mub, Mushroom-body expressed, isoform K in Drosophila melanogaster

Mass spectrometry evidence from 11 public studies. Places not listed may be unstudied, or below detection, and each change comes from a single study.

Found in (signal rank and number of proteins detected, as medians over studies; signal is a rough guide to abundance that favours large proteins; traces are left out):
• head: rank 790 of 5300 (3 studies, 550 to 1700)
• prepupa: rank 1100 of 6900 (1 study)
• larva: rank 1200 of 5000 (1 study)
• whole body: rank 1400 of 4900 (2 studies)
• flight muscle: rank 1100 of 2200 (1 study)
• S2R+ cells: rank 2300 of 4200 (1 study)
• testis: rank 3500 of 5700 (1 study)

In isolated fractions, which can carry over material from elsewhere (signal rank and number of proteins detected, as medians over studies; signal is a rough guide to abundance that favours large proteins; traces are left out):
• embryo, nucleus: rank 790 of 3600 (1 study)

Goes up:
• salm knockdown vs wild type, in indirect flight muscles of adult Drosophila melanogaster: 2× (n=2)

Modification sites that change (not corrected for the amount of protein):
• K16 SUMOylation (diGly remnant on lysine) (A4V2A4): 6xHis-SUMO-TR pull-down vs wild-type control pull-down, in ovaries of adult Drosophila melanogaster, Ni-affinity purified and K-GG enriched: quantified only in His-SUMO (n=3)